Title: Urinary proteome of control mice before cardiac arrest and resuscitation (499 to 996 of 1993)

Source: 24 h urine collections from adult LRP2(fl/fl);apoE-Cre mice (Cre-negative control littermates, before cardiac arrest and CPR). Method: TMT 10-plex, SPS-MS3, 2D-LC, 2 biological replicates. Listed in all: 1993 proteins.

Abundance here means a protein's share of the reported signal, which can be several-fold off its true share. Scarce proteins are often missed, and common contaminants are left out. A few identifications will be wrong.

Gene	Accession	Abundance (ppm)
Col5a2	Q3U962	24
Ca6	P18761	24
Btnl10	Q9JK39	24
Apcs	P12246	24
Acox1	Q9R0H0	24
Atp6v1a	P50516	24
Dmbt1	Q60997	24
Sec31b	Q3TZ89	24
Hint1	P70349	23
Adh1	P00329	23
C8a	Q8K182	23
Upk1b	Q9Z2C6	23
Pgam2	O70250	23
Atp6v1b2	P62814	23
Bdh1	Q80XN0	23
Gpm6a	P35802	23
Slc6a18	O88576	22
Apoe	P08226	22
S100a11	P50543	22
Cd5l	Q9QWK4	22
Selenbp1	P17563	22
Dsp	E9Q557	22
Itih2	Q61703	22
Decr1	Q9CQ62	22
Akr1b1	P45376	22
Antxr1	Q9CZ52	22
Cyb5a	P56395	22
Thbd	P15306	22
Pls1	Q3V0K9	22
Cdhr5	Q8VHF2	22
Mcam	Q8R2Y2	22
Vmo1	Q5SXG7	22
Gsto1	O09131	22
Serpinb1a	Q9D154	21
Ppa1	Q9D819	21
Pgd	Q9DCD0	21
Got2	P05202	21
Clic1	Q9Z1Q5	21
Ddah1	Q9CWS0	21
Cdh16	O88338	21
Apeh	Q8R146	21
Hsp90aa1	P07901	21
Serpinb6	Q60854	20
Rack1	P68040	20
Myh6	Q02566	20
Ppic	P30412	20
Ugdh	O70475	20
Grhpr	Q91Z53	20
Fabp4	P04117	20
Pgam1	Q9DBJ1	20
Ephx2	P34914	20
Txndc17	Q9CQM5	20
Anxa4	P97429	20
Spinkl	Q8CEK3	20
Scgb1c1	Q7M742	20
Camkk2	Q8C078	20
C5	P06684	19
Jchain	P01592	19
Il1r2	P27931	19
Slc6a19	Q9D687	19
Col4a2	P08122	19
Gpi	P06745	19
Tor1a	Q9ER39	19
Kyat3	Q71RI9	19
Srsf3	P84104	19
Acp1	Q9D358	19
Tpk1	Q9R0M5	19
Gapdhs	Q64467	19
Echs1	Q8BH95	19
Pecr	Q99MZ7	19
Lgals4	Q8K419	19
Ech1	O35459	19
Anxa11	P97384	19
Fbln5	Q9WVH9	18
Oaf	Q8QZR4	18
Ptgr2	Q8VDQ1	18
Cltrn	Q9ESG4	18
Myl11	P97457	18
Bphl	Q8R164	18
Fsip2	A2ARZ3	18
Flnb	Q80X90	18
Cycs	P62897	18
F11r	O88792	18
Cpb2	Q9JHH6	18
Glo1	Q9CPU0	18
Tff3	Q62395	18
Timp3	P39876	18
Cstb	Q62426	18
Pdia4	P08003	18
Timp2	P25785	18
P03977	P03977	17
Ighv2-4	P01821	17
Adh5	P28474	17
Dao	P18894	17
Tgfbr1	Q64729	17
Lrrc19	Q8BZT5	17
Spint1	Q9R097	17
Lta4h	P24527	17
Hykk	Q5U5V2	17
Ctrb1	Q9CR35	17
Thbs1	P35441	17
Gstm5	P48774	17
Tagln	P37804	17
Pdcd6ip	Q9WU78	17
Akr1c18	Q8K023	17
Pam	P97467	17
Czib	Q8BHG2	17
Hbs1l	Q69ZS7	17
Slf1	Q8R3P9	17
Crp	P14847	17
Amacr	O09174	17
Rpl23a	P62751	17
Dlst	Q9D2G2	17
Uqcrc2	Q9DB77	16
Psma1	Q9R1P4	16
Entpd5	Q9WUZ9	16
Slc5a10	Q5SWY8	16
Qdpr	Q8BVI4	16
Acadl	P51174	16
Lgals3	P16110	16
Gstm2	P15626	16
Gpx6	Q91WR8	16
Gas1	Q01721	16
Tgm2	P21981	16
Cda	P56389	16
Slc15a2	Q9ES07	16
Blvrb	Q923D2	16
Enoph1	Q8BGB7	16
Hsd17b4	P51660	16
Esam	Q925F2	16
Qprt	Q91X91	16
Thnsl2	Q80W22	16
Alpl	P09242	16
F12	Q80YC5	15
Etfa	Q99LC5	15
Ccdc73	Q8CDM4	15
Habp2	Q8K0D2	15
Gclc	P97494	15
Ccdc93	Q7TQK5	15
Uqcrc1	Q9CZ13	15
Rps3a	P97351	15
Il6st	Q00560	15
Uqcr10	Q8R1I1	15
Cap1	P40124	15
Il18bp	Q9Z0M9	15
Pglyrp2	Q8VCS0	15
Xpnpep1	Q6P1B1	15
Ifi30	Q9ESY9	15
Icam2	P35330	15
Icoslg	Q9JHJ8	15
Scn10a	Q6QIY3	14
Csf1	P07141	14
Itih1	Q61702	14
Smpd1	Q04519	14
Col18a1	P39061	14
Tagln2	Q9WVA4	14
Igfbp1	P47876	14
Igkv12-41	P01635	14
C4bpa	P08607	14
Krt19	P19001	14
Wdr1	O88342	14
Pglyrp1	O88593	14
Fkbpl	O35450	14
Islr	Q6GU68	14
Nit2	Q9JHW2	14
Cs	Q9CZU6	14
Hspa4	Q61316	14
F13b	Q07968	14
Pgm1	Q9D0F9	14
Cox6b1	P56391	14
Eif4a2	P10630	13
Rab1a	P62821	13
FRRS1	Q8K385	13
Rab7a	P51150	13
Atp6ap1	Q9R1Q9	13
Idh2	P54071	13
P01637	P01637	13
Rps19	Q9CZX8	13
Pcbd1	P61458	13
Eif5a	P63242	13
Ap2a2	P17427	13
Txnrd1	Q9JMH6	13
Sycn	Q8VCK7	13
Uroc1	Q8VC12	13
Chit1	Q9D7Q1	13
Stfa1	P35175	13
Bcat1	P24288	13
Arsg	Q3TYD4	13
Igkv6-17	P01633	13
Prdx3	P20108	13
Ogn	Q62000	13
Apoa2	P09813	13
Hibadh	Q99L13	13
Glod4	Q9CPV4	13
Sdf4	Q61112	13
Atp5pd	Q9DCX2	13
Bpifa2	P07743	12
Asl	Q91YI0	12
Clec3b	P43025	12
Efemp2	Q9WVJ9	12
Anxa2	P07356	12
Papss2	O88428	12
P01636	P01636	12
Ube2l3	P68037	12
Rpl15	Q9CZM2	12
Sftpb	P50405	12
Spata1	Q9D5R4	12
C2	P21180	12
Piezo1	E2JF22	12
Efnb1	P52795	12
Saa1	P05366	12
Clps	Q9CQC2	12
Flna	Q8BTM8	12
Rps2	P25444	12
Clca1	Q9D7Z6	12
Myh9	Q8VDD5	12
Ocm	P51879	12
Gsr	P47791	12
P03987	P03987	12
Arhgdib	Q61599	12
Gpx1	P11352	12
Iah1	Q9DB29	12
Upk2	P38575	12
Ralb	Q9JIW9	12
Rps23	P62267	12
Tgfbr3	O88393	12
Slc22a13	Q6A4L0	12
Ndrg2	Q9QYG0	12
Cmpk1	Q9DBP5	12
Nectin2	P32507	12
Gstt1	Q64471	12
Rps18	P62270	12
Zscan2	Q07230	12
Efna1	P52793	12
Wfdc12	Q9JHY3	12
Ang	P21570	11
Ndufab1	Q9CR21	11
Rpl5	P47962	11
Tkfc	Q8VC30	11
Itfg1	Q99KW9	11
Muc19	Q6PZE0	11
Rplp2	P99027	11
Slc4a4	O88343	11
Ak2	Q9WTP6	11
Ighv3-6	P18531	11
Rnf168	Q80XJ2	11
Aopep	Q8BXQ6	11
Hspa9	P38647	11
Rpl32	P62911	11
Slc5a1	Q8C3K6	11
Treh	Q9JLT2	11
Oat	P29758	11
Rbm44	Q3V089	11
Fahd1	Q8R0F8	11
Etfb	Q9DCW4	11
Capg	P24452	11
Psmd1	Q3TXS7	11
Gdpd3	Q99LY2	11
Plxdc2	Q9DC11	11
Orm3	Q63805	11
Rps6	P62754	11
Vcl	Q64727	11
Mia	Q61865	11
Fstl3	Q9EQC7	11
Hoga1	Q9DCU9	11
Actn4	P57780	11
Rps16	P14131	11
Aspa	Q8R3P0	10
Cd248	Q91V98	10
Eef1d	P57776	10
Lypla1	P97823	10
Igsf8	Q8R366	10
Rhoa	Q9QUI0	10
Rps9	Q6ZWN5	10
Pepd	Q11136	10
Myh4	Q5SX39	10
Ap1b1	O35643	10
C8b	Q8BH35	10
Ces2c	Q91WG0	10
Gsta3	P30115	10
Rpl30	P62889	10
Efna5	O08543	10
As3mt	Q91WU5	10
Dpt	Q9QZZ6	10
Pla1a	Q8VI78	10
Pdlim1	O70400	10
Chi3l1	Q61362	10
Card9	A2AIV8	10
Mbl1	P39039	10
Pdcd6	P12815	10
Anxa1	P10107	10
Cd7	P50283	10
Dpep1	P31428	10
Lcp1	Q61233	10
Serpina1a	P07758	10
Parp8	Q3UD82	10
Erp44	Q9D1Q6	10
Bcam	Q9R069	9.9
Myoc	O70624	9.9
Eef1g	Q9D8N0	9.8
Rps4x	P62702	9.8
Angptl4	Q9Z1P8	9.8
Dag1	Q62165	9.8
Rps12	P63323	9.8
Sectm1a	Q921W8	9.7
Eci2	Q9WUR2	9.7
Lyz1	P17897	9.6
Mettl26	Q9DCS2	9.6
Ghr	P16882	9.6
Cpped1	Q8BFS6	9.6
Lmna	P48678	9.6
Igkv5-48	P01642	9.6
Eif6	O55135	9.6
Efnb2	P52800	9.5
Slc25a5	P51881	9.4
Fh	P97807	9.4
Piezo2	Q8CD54	9.4
Lasp1	Q61792	9.4
Sars1	P26638	9.3
Lipa	Q9Z0M5	9.2
Rpl10a	P53026	9.2
Reg2	Q08731	9.2
Atp5po	Q9DB20	9.2
Nucb2	P81117	9.1
Hcls1	P49710	9.1
Igfbp2	P47877	9.1
Ctss	O70370	9
Ecm1	Q61508	9
Kl	O35082	9
Sdhb	Q9CQA3	9
Gpc1	Q9QZF2	8.9
Rpl7a	P12970	8.9
Naxe	Q8K4Z3	8.9
Ddr1	Q03146	8.9
Gpa33	Q9JKA5	8.9
Acly	Q91V92	8.8
Atp6v1h	Q8BVE3	8.8
Gpc3	Q8CFZ4	8.8
Celsr3	Q91ZI0	8.7
Ndufa4	Q62425	8.7
Atp5if1	O35143	8.6
Ldb3	Q9JKS4	8.6
Adk	P55264	8.6
Col5a1	O88207	8.6
Uqcrfs1	Q9CR68	8.6
Selenof	Q9ERR7	8.6
Alad	P10518	8.5
Macf1	Q9QXZ0	8.5
Psmb4	P99026	8.5
Cspg4	Q8VHY0	8.4
Pah	P16331	8.4
Cd47	Q61735	8.3
Kdelr3	Q8R1L4	8.3
Mx2	Q9WVP9	8.3
Rnf13	O54965	8.3
Fkbp4	P30416	8.2
Mpi	Q924M7	8.2
Ckm	P07310	8.2
Cdcp3	Q8BZE1	8.2
Galm	Q8K157	8.2
Il10ra	Q61727	8.2
Prtn3	Q61096	8.2
P10404	P10404	8.2
Pon1	P52430	8.1
Fxyd2	Q04646	8.1
Miox	Q9QXN5	8
Scn4b	Q7M729	8
Sptan1	P16546	8
Angpt2	O35608	8
Dcxr	Q91X52	8
Ddc	O88533	8
Atp5f1c	Q91VR2	8
Stip1	Q60864	8
Plscr2	Q9DCW2	7.9
Rbbp9	O88851	7.9
Cox5b	P19536	7.9
Creg1	O88668	7.9
Xylb	Q3TNA1	7.9
Wwc1	Q5SXA9	7.8
Myl6	Q60605	7.8
Sema5a	Q62217	7.8
Hoxd8	P23463	7.8
Isg15	Q64339	7.7
Pgm3	Q9CYR6	7.7
Ndufa8	Q9DCJ5	7.7
Gp2	Q9D733	7.7
Cryzl2	Q3UNZ8	7.7
Dynll1	P63168	7.6
Aldh4a1	Q8CHT0	7.6
Dhrs4	Q99LB2	7.6
Ldhd	Q7TNG8	7.6
Gdi1	P50396	7.6
Cisd1	Q91WS0	7.6
Chmp2a	Q9DB34	7.5
Skp1	Q9WTX5	7.5
Wfdc2	Q9DAU7	7.5
Acyp2	P56375	7.5
Dmd	P11531	7.5
Glod5	Q9D8I3	7.5
Glul	P15105	7.5
Anks3	Q9CZK6	7.4
Dkk3	Q9QUN9	7.4
P01662	P01662	7.4
Ganab	Q8BHN3	7.4
Rpl31	P62900	7.4
Oxct1	Q9D0K2	7.4
Cln5	Q3UMW8	7.3
Psma5	Q9Z2U1	7.3
Rpl18	P35980	7.3
Cr1l	Q64735	7.3
Rps8	P62242	7.3
Mydgf	Q9CPT4	7.3
Ankrd34c	Q8BLB8	7.3
Acan	Q61282	7.3
Gp1ba	O35930	7.3
Hpd	P49429	7.2
Minpp1	Q9Z2L6	7.2
Rpl27a	P14115	7.2
Ddb1	Q3U1J4	7.2
Nrxn3	Q6P9K9	7.1
Ptges3	Q9R0Q7	7.1
Rgmb	Q7TQ33	7.1
Rpl26	P61255	7.1
Atp6v1d	P57746	7.1
Mthfd1	Q922D8	7.1
Rps7	P62082	7
Copb2	O55029	7
Sfn	O70456	7
Cadm4	Q8R464	7
P18525	P18525	6.9
Rpl21	O09167	6.9
Hivep3	A2A884	6.9
Acp5	Q05117	6.9
B3GNT2	Q9Z222	6.9
Birc6	O88738	6.8
Rpl7	P14148	6.8
Vps29	Q9QZ88	6.8
Mertk	Q60805	6.8
Nt5e	Q61503	6.8
Psmc3	O88685	6.8
Trim35	Q8C006	6.8
Cela1	Q91X79	6.7
Eef1b	O70251	6.7
Hnrnpc	Q9Z204	6.7
Ca4	Q64444	6.6
Ces1	Q8VCC2	6.6
Tmigd1	Q9D7L8	6.6
Chodl	Q9CXM0	6.6
A1bg	Q19LI2	6.6
Cct5	P80316	6.5
Cltc	Q68FD5	6.5
Slc25a38	Q91XD8	6.4
Cd63	P41731	6.4
Elane	Q3UP87	6.4
Rps3	P62908	6.3
Rab14	Q91V41	6.3
Cbs	Q91WT9	6.3
Krt18	P05784	6.3
St13	Q99L47	6.2
Pabpc1	P29341	6.2
Epha1	Q60750	6.2
Atp5pf	P97450	6.2
Serpina10	Q8R121	6.2
Fkbp2	P45878	6.2
Pnp	P23492	6.2
Igfbp4	P47879	6.2
Dhfr	P00375	6.1
Pdia6	Q922R8	6.1
Myh7	Q91Z83	6.1
Lrp1	Q91ZX7	6.1
Fgl1	Q71KU9	6.1
Prkar1a	Q9DBC7	6.1
Slc34a1	Q60825	6.1
Comt	O88587	6.1
Scg5	P12961	6.1
Axl	Q00993	6.1
S100a6	P14069	6.1
Akr7a2	Q8CG76	6.1
Crabp1	P62965	6.1
Hadhb	Q99JY0	6
Prl7d1	P04769	6
Pdlim5	Q8CI51	6
Cd300lg	Q1ERP8	6
Psapl1	Q8C1C1	6
Acyp1	P56376	6
Adamts1	P97857	6
Txndc5	Q91W90	5.9
Plpbp	Q9Z2Y8	5.9
Dsg2	O55111	5.9
Rpl12	P35979	5.9
Wbp2	P97765	5.9
Gnb2	P62880	5.8
Tnfrsf11a	O35305	5.8
Rps11	P62281	5.8
Proc	P33587	5.8
Rnh1	Q91VI7	5.8
Atp5me	Q06185	5.8
Lect2	O88803	5.7